DNM1L – Dynamin-1-like protein, Homo sapiens (entries 1 to 279 of 1116)

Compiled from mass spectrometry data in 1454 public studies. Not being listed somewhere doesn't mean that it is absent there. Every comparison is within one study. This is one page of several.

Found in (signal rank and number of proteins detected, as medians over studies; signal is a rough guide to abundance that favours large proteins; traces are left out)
* MUTZ-3 cells [#33 of 4200 (1 study)]
* premotor cortex [#78 of 3700 (1 study)]
* motor cortex [#78 of 3000 (1 study)]
* COR-L24 cells [#140 of 8500 (1 study)]
* hippocampal graft (Homo sapiens with Mus musculus) [#160 of 7600 (1 study)]
* blood platelets [#90 of 2600 (4 studies, 76 to 160)]
* NCI-H838 cells [#100 of 3100 (1 study)]
* SKOV3-IP1 cells [#160 of 6300 (1 study)]
* platelets [#120 of 3100 (7 studies, 98 to 530)]
* oocytes [#110 of 1900 (1 study)]
* cultured breast cell line [#200 of 6900 (1 study)]
* SK-OV-3 cells [#170 of 4400 (4 studies, 96 to 380)]
* CHME3 cells [#190 of 3800 (1 study)]
* temporal cortex [#210 of 4800 (2 studies, 170 to 250)]
* OECM-1 cells [#250 of 6700 (1 study)]
* ovarian clear cell carcinoma cells [#240 of 6100 (1 study)]
* cancer cell lines [#260 of 6900 (2 studies, 190 to 330)]
* HCCLM3 cells [#250 of 5800 (1 study)]
* NT2-D1 cells [#250 of 4800 (1 study)]
* A549-hACE2 cells (Homo sapiens with Severe acute respiratory syndrome coronavirus 2) [#290 of 6700 (1 study)]
* placenta barrier model [#300 of 7000 (1 study)]
* A549-hACE2 cells [#300 of 6700 (1 study)]
* MDA-MB-231-LM2 cells [#270 of 5600 (1 study)]
* GSC456 glioblastoma stem cells [#300 of 7000 (1 study)]
* iPSC-derived neural cells [#330 of 8300 (1 study)]
* RC-K8 cells [#320 of 7800 (1 study)]
* SNU-C5 cells (Homo sapiens with Escherichia coli) [#350 of 9100 (1 study)]
* urothelial cells (Homo sapiens with BK polyomavirus) [#330 of 7500 (1 study)]
* germinal vesicle oocytes [#300 of 6000 (1 study)]
* urothelial cells [#340 of 7500 (1 study)]
* cerebral cortex [#260 of 4600 (6 studies, 250 to 410)]
* Purkinje cells [#230 of 3400 (1 study)]
* bone marrow stromal stem cells [#240 of 3700 (1 study)]
* T2 cells [#270 of 4700 (1 study)]
* pancreatic neuroendocrine neoplasm [#340 of 7000 (1 study)]
* Patu-T cells [#220 of 2800 (1 study)]
* 2-cell embryo [#320 of 6100 (1 study)]
* frontal cortex [#250 of 3500 (6 studies, 130 to 520)]
* SNU-423 cells [#340 of 6600 (1 study)]
* KM12L4a cells [#310 of 5600 (1 study)]
* cortical organoids [#300 of 4900 (4 studies, 190 to 350)]
* SCaBER cells [#310 of 5400 (1 study)]
* SNU-C5 cells [#380 of 8000 (1 study)]
* Ewing sarcoma cells [#370 of 7300 (1 study)]
* osteosarcoma cells [#360 of 7100 (1 study)]
* retinal pigment epithelium [#370 of 7100 (1 study)]
* OCI-Ly1 cells [#390 of 7900 (1 study)]
* HFFF2 cells (Homo sapiens with Human betaherpesvirus 5) [#360 of 6800 (1 study)]
* NB1 cells [#410 of 8300 (2 studies, 260 to 560)]
* dorsolateral prefrontal cortex [#240 of 2800 (1 study)]
* osteoblasts [#400 of 7100 (1 study)]
* 2102Ep cells [#280 of 3200 (1 study)]
* NCI-H1568 cells [#410 of 7200 (1 study)]
* MKL-1 cells (Homo sapiens with Merkel cell polyomavirus) [#310 of 3900 (1 study)]
* hTERT RPE-1 cells [#420 of 7100 (3 studies, 370 to 920)]
* EA.hy926 cells [#440 of 7900 (2 studies, 380 to 500)]
* right atrium [#360 of 5200 (2 studies, 310 to 410)]
* UM-UC-3 cells [#320 of 4100 (2 studies, 180 to 460)]
* hippocampus [#330 of 4100 (4 studies, 210 to 3000)]
* PSN1 cells [#480 of 8900 (1 study)]
* Ewing sarcoma xenograft tumors (Homo sapiens with Mus musculus) [#380 of 5600 (1 study)]
* bladder cancer cell lines [#360 of 4900 (1 study)]
* iPSC-derived neuronal cells [#460 of 7600 (1 study)]
* 1321N1 cells [#540 of 11000 (1 study)]
* SK-MEL-28 cells [#440 of 7000 (2 studies, 320 to 560)]
* lymphoblastoid cells [#320 of 3600 (2 studies, 230 to 410)]
* pancreatic stellate cells [#350 of 4200 (1 study)]
* A673 cells [#420 of 5900 (2 studies, 340 to 500)]
* midbrain organoids [#360 of 4400 (2 studies, 350 to 380)]
* fibroblasts (Homo sapiens with human cytomegalovirus) [#450 of 6600 (1 study)]
* N/TERT keratinocytes [#380 of 4700 (1 study)]
* 1BR3-hTERT cells [#490 of 7400 (1 study)]
* embryoid bodies [#480 of 7200 (1 study)]
* LS1034 cells [#500 of 7900 (1 study)]
* PL-21 cells [#430 of 5700 (1 study)]
* A431/CCKBR cells [#340 of 3500 (1 study)]
* left atrium [#420 of 5300 (1 study)]
* LM2 cells [#490 of 7400 (1 study)]
* SIG-M5 cells [#440 of 5800 (1 study)]
* prefrontal cortex [#240 of 1600 (3 studies, 170 to 350)]
* NIH:OVCAR-3 cells [#420 of 4900 (1 study)]
* KBM-7 cells [#520 of 7500 (1 study)]
* dentate gyrus [#420 of 4900 (1 study)]
* HCC827 cells [#400 of 4500 (2 studies, 230 to 570)]
* A2780 cells [#470 of 6100 (4 studies, 130 to 700)]
* MRC-5 cells (Homo sapiens with Simian adenovirus Y25 with Severe acute respiratory syndrome coronavirus 2) [#470 of 5900 (1 study)]
* iPS cells [#350 of 3400 (5 studies, 310 to 980)]
* iPSC-derived neural stem cells (Homo sapiens with Dengue virus) [#240 of 1500 (1 study)]
* internal thoracic artery endothelial cells [#340 of 3000 (1 study)]
* WaGa cells (Homo sapiens with Merkel cell polyomavirus) [#400 of 4200 (1 study)]
* dermal microvascular endothelial cells [#510 of 6700 (2 studies, 400 to 610)]
* iPSC-derived retinal pigment epithelium [#550 of 7600 (1 study)]
* tumor [#500 of 6200 (1 study)]
* A549 cells (Homo sapiens with Human adenovirus C serotype 5) [#480 of 5600 (1 study)]
* medulloblastoma tumor [#580 of 8300 (1 study)]
* NCI-H929 cells [#590 of 8500 (1 study)]
* kidney tubular epithelial cells [#620 of 9200 (1 study)]
* iPSC-derived midbrain progenitor cells [#530 of 6700 (1 study)]
* glioma stem cells [#540 of 7000 (3 studies, 490 to 1000)]
* limbal epithelial stem cells [#410 of 4100 (1 study)]
* TEX cells [#530 of 6800 (1 study)]
* cultured cancer cells [#590 of 8300 (1 study)]
* SeAx cells [#380 of 3500 (1 study)]
* NT2 cells [#510 of 6100 (2 studies, 480 to 540)]
* dermal lymphatic endothelial cells [#440 of 4600 (1 study)]
* CD34+ hematopoietic stem/progenitor cells [#550 of 7000 (1 study)]
* Tig120 fibroblasts [#380 of 3500 (1 study)]
* bone marrow mesenchymal stem cells [#490 of 5500 (2 studies, 480 to 490)]
* HEK293A cells [#440 of 4400 (1 study)]
* KYSE-270 cells [#600 of 8300 (1 study)]
* ME-1 cells [#500 of 5800 (1 study)]
* A549 cells (Homo sapiens with Simian adenovirus Y25 with Severe acute respiratory syndrome coronavirus 2) [#530 of 6400 (1 study)]
* SQ20B cells [#380 of 3200 (1 study)]
* KURAMOCHI cells [#480 of 5100 (1 study)]
* TT cells [#600 of 8100 (1 study)]
* trophoblast stem cells [#480 of 5200 (2 studies, 250 to 720)]
* iPSC-derived neural stem cells [#260 of 1500 (1 study)]
* bronchial epithelial cells (Homo sapiens with Severe acute respiratory syndrome-related coronavirus) [#500 of 5400 (1 study)]
* bronchial epithelial cells (Homo sapiens with Severe acute respiratory syndrome coronavirus 2) [#490 of 5400 (1 study)]
* medulloblastoma [#590 of 7700 (2 studies, 560 to 620)]
* organotypic epidermis [#550 of 6700 (1 study)]
* ML-2 cells [#520 of 5800 (1 study)]
* pancreatic duct-like organoids [#490 of 5200 (2 studies, 380 to 600)]
* GAMG cells [#570 of 7000 (2 studies, 560 to 580)]
* HaCaT cells (Homo sapiens with Human alphaherpesvirus 1) [#520 of 5800 (1 study)]
* OKF6/TERT1 cells [#440 of 4100 (1 study)]
* MCF7 and T47D cells [#590 of 7400 (1 study)]
* liver sinusoidal endothelial cells [#570 of 6800 (1 study)]
* KMS-34 cells [#470 of 4700 (1 study)]
* HEL92.1.7 cells [#530 of 5800 (1 study)]
* intestinal epithelial cell monolayers [#510 of 5500 (1 study)]
* Mast97 cells [#650 of 8700 (1 study)]
* U2OS cells [#490 of 5000 (19 studies, middle half 260 to 660)]
* SW1710 cells [#350 of 2500 (1 study)]
* giant cell tumor of bone cells [#590 of 7000 (1 study)]
* MAST109 cells [#660 of 8700 (1 study)]
* GP2d cells [#560 of 6200 (1 study)]
* hESC-derived organoids [#600 of 7200 (1 study)]
* LS180 cells [#740 of 11000 (1 study)]
* SCC13 cells [#470 of 4400 (1 study)]
* KCNR cells [#670 of 8700 (1 study)]
* SUIT-2.028 cells [#300 of 1700 (1 study)]
* SGBS preadipocytes [#370 of 2600 (1 study)]
* pericytes [#580 of 6500 (1 study)]
* 293T cells (Homo sapiens with Severe acute respiratory syndrome coronavirus 2) [#630 of 7600 (1 study)]
* cultured adipocytes [#560 of 6000 (1 study)]
* renal proximal tubular epithelial cells [#630 of 7500 (1 study)]
* blood outgrowth endothelial cells [#660 of 8300 (1 study)]
* PeTa cells [#440 of 3700 (1 study)]
* brain microvascular endothelial cells [#510 of 4900 (5 studies, 480 to 1300)]
* Kasumi-1 cells [#520 of 5000 (2 studies, 470 to 570)]
* middle temporal gyrus [#420 of 3200 (1 study)]
* MEL202 R625G-DEG cells [#660 of 7900 (1 study)]
* renal proximal tubular epithelial cells (Homo sapiens with BK polyomavirus) [#640 of 7500 (1 study)]
* MRC-5 cells [#510 of 4700 (2 studies, 480 to 540)]
* brain [#510 of 4700 (5 studies, 160 to 1300)]
* melanoma [#640 of 7300 (3 studies, 410 to 1900)]
* low-grade serous ovarian carcinoma cell lines [#550 of 5500 (1 study)]
* MCF7-TR cells [#420 of 3100 (1 study)]
* sensorimotor cortex [#430 of 3200 (1 study)]
* HFFF2 cells [#620 of 6700 (1 study)]
* lentoid bodies [#700 of 8700 (1 study)]
* fibroblasts (Homo sapiens with Murine respirovirus) [#650 of 7300 (1 study)]
* RKO cells [#550 of 5200 (9 studies, middle half 480 to 640)]
* lymphoma cell lines [#730 of 9100 (1 study)]
* NB4 cells [#530 of 4900 (2 studies, 450 to 610)]
* temporal lobe [#470 of 3800 (1 study)]
* paraganglioma [#450 of 3500 (1 study)]
* Flp-In 293 cells [#670 of 7700 (1 study)]
* liver endothelial cells [#700 of 8400 (1 study)]
* SU.86.86 cells [#680 of 7900 (1 study)]
* parietal cortex [#470 of 3700 (1 study)]
* lung endothelial cells [#710 of 8500 (1 study)]
* UPMM3 cells [#440 of 3200 (1 study)]
* DAOY cells [#600 of 5900 (2 studies, 470 to 720)]
* kidney tubulointerstitium [#640 of 6800 (1 study)]
* SW480 and SW620 cells [#470 of 3700 (1 study)]
* EOL-1 cells [#600 of 5900 (1 study)]
* iPSC-derived neurons [#650 of 6900 (5 studies, 310 to 1500)]
* keratinocytes [#500 of 4100 (6 studies, 300 to 1200)]
* HFE145 cells [#380 of 2400 (1 study)]
* A375 cells [#580 of 5500 (15 studies, middle half 510 to 800)]
* Hep3B2.1-7 cells [#640 of 6600 (1 study)]
* Caco-2 cells (Homo sapiens with Severe acute respiratory syndrome coronavirus 2) [#560 of 5100 (4 studies, 420 to 1000)]
* H1792 cells [#420 of 2900 (1 study)]
* RT-112 cells [#400 of 2600 (2 studies, 300 to 500)]
* mesenchymal stem cells [#620 of 6300 (3 studies, 380 to 700)]
* synovial fibroblasts [#610 of 6000 (1 study)]
* pancreatic cancer cells [#630 of 6300 (3 studies, 620 to 900)]
* naive pluripotent stem cells [#520 of 4300 (1 study)]
* brain endothelial cells [#740 of 8500 (1 study)]
* cortical plate [#400 of 2600 (1 study)]
* OE19 cells [#460 of 3200 (1 study)]
* chorionic villi [#310 of 1500 (1 study)]
* mesangial cells [#660 of 6800 (1 study)]
* LNCaP AI cells [#660 of 6700 (1 study)]
* amygdala [#330 of 1700 (1 study)]
* occipital cortex [#500 of 3800 (1 study)]
* kidney endothelial cells [#750 of 8500 (1 study)]
* UT-7 cells [#620 of 5900 (1 study)]
* HK-2 cells (Homo sapiens with Severe acute respiratory syndrome coronavirus 2) [#540 of 4300 (1 study)]
* aortic endothelial cells [#640 of 6100 (2 studies, 510 to 780)]
* iPSC-derived neural stem cells (Homo sapiens with Zika virus) [#320 of 1500 (1 study)]
* 293T cells [#600 of 5400 (2 studies, 570 to 640)]
* IGROV1 cells [#590 of 5200 (1 study)]
* RS4;11 cells [#630 of 5800 (1 study)]
* peripheral blood mononuclear cells [#650 of 6100 (4 studies, 170 to 1200)]
* MKN45 cells [#410 of 2400 (1 study)]
* urothelial tumoroids [#520 of 3800 (1 study)]
* differentiated neural progenitor cells [#650 of 5900 (1 study)]
* VM-Cub-1 cells [#410 of 2400 (1 study)]
* UPMD2 cells [#470 of 3200 (1 study)]
* SH-SY5Y cells [#710 of 7100 (16 studies, middle half 550 to 900)]
* OVSAHO cells [#590 of 5000 (1 study)]
* left atrial appendage [#390 of 2200 (1 study)]
* left ventricle [#600 of 5000 (5 studies, 360 to 860)]
* JSQ-3 cells [#480 of 3300 (1 study)]
* H1688 cells [#390 of 2200 (1 study)]
* cardiac endothelial cells [#780 of 8400 (1 study)]
* HBEC3-KT cells [#580 of 4600 (1 study)]
* cerebellar cortex [#290 of 1100 (2 studies, 280 to 300)]
* UPMM2 cells [#470 of 3000 (1 study)]
* blastocyst [#650 of 5800 (1 study)]
* U1 cells (Homo sapiens with Human immunodeficiency virus 1) [#690 of 6400 (1 study)]
* RD cells [#760 of 7700 (2 studies, 740 to 790)]
* low-grade serous ovarian cancer cells [#500 of 3400 (1 study)]
* cancer-associated fibroblasts [#710 of 6700 (2 studies, 420 to 1000)]
* ERα-CALUX cells [#600 of 4700 (1 study)]
* pluripotent stem cell-derived neurons [#560 of 4100 (1 study)]
* glioblastoma tumor [#490 of 3100 (1 study)]
* pericytes (Homo sapiens with Human immunodeficiency virus 1 with Severe acute respiratory syndrome coronavirus 2) [#710 of 6500 (1 study)]
* HFFF-TERT fibroblasts [#730 of 6900 (2 studies, 540 to 920)]
* K029A cells [#720 of 6600 (1 study)]
* MIA PaCa-2 cells [#620 of 4900 (11 studies, middle half 400 to 720)]
* peripheral blood leukemia cells [#660 of 5600 (3 studies, 440 to 680)]
* PLB-985 cells [#680 of 5900 (1 study)]
* induced neurons [#680 of 5900 (5 studies, 440 to 1100)]
* BE(2)-C cells [#660 of 5400 (2 studies, 570 to 760)]
* SUM159PT cells [#670 of 5600 (5 studies, 330 to 950)]
* interventricular septum [#660 of 5400 (1 study)]
* U-87 MG cells [#770 of 7400 (3 studies, 510 to 980)]
* TIG-3 cells [#740 of 6700 (1 study)]
* OCI-AML2 cells [#700 of 6100 (1 study)]
* endothelial cells [#470 of 2700 (2 studies, 240 to 700)]
* SW1463 cells [#840 of 8600 (1 study)]
* kidney tubules [#640 of 5000 (1 study)]
* KG-1 cells [#710 of 6000 (1 study)]
* SK-N-BE(2) cells (Homo sapiens with Human alphaherpesvirus 3) [#690 of 5600 (1 study)]
* adipocytes [#560 of 3700 (2 studies, 270 to 850)]
* testis [#570 of 3900 (2 studies, 380 to 760)]
* peripheral blood leukocytes [#590 of 4100 (1 study)]
* HLE-B3 cells [#630 of 4600 (1 study)]
* HUVEC-CS cells [#720 of 5900 (1 study)]
* HFFF-TERT fibroblasts (Homo sapiens with Vaccinia virus) [#780 of 6900 (2 studies, 520 to 1000)]
* skeletal muscle myotubes [#550 of 3400 (2 studies, 220 to 880)]
* C-28/I2 cells [#580 of 3800 (1 study)]
* iPSC-derived cardiac cells [#770 of 6800 (1 study)]
* BT-474 cells [#720 of 5800 (4 studies, 390 to 1200)]
* peripheral blood AML blasts [#700 of 5500 (1 study)]
* olfactory bulb [#520 of 3000 (2 studies, 220 to 820)]
* KG-1a cells [#730 of 6000 (1 study)]
* pericytes (Homo sapiens with Severe acute respiratory syndrome coronavirus 2) [#760 of 6500 (1 study)]
* HUVEC [#740 of 6000 (7 studies, 380 to 910)]
* embryonic stem cells [#810 of 7200 (5 studies, 560 to 1100)]
* BJ-5ta cells [#770 of 6400 (1 study)]
* iPSC-derived myoblasts [#720 of 5700 (1 study)]
* Huh7 cells (Homo sapiens with Severe acute respiratory syndrome coronavirus 2) [#740 of 5900 (2 studies, 640 to 830)]
* OV81.2 cells [#820 of 7200 (1 study)]
* BT-549 cells [#740 of 5900 (4 studies, 480 to 1500)]
* HFF-1 cells (Homo sapiens with Human betaherpesvirus 5) [#690 of 5100 (1 study)]
* Huh1 cells [#740 of 5900 (2 studies, 510 to 980)]
* mobilized peripheral blood CD34+ cells [#890 of 8300 (1 study)]
* embryo [#340 of 1200 (1 study)]
* heart left ventricle [#540 of 3100 (5 studies, 230 to 600)]
* cerebellum [#600 of 3700 (5 studies, 150 to 810)]
* MEG-01 cells [#840 of 7300 (2 studies, 660 to 1000)]
* bronchial epithelial cells [#590 of 3600 (2 studies, 460 to 720)]
* BJ fibroblasts [#490 of 2500 (1 study)]
* CD34+ bone marrow cells [#630 of 4100 (1 study)]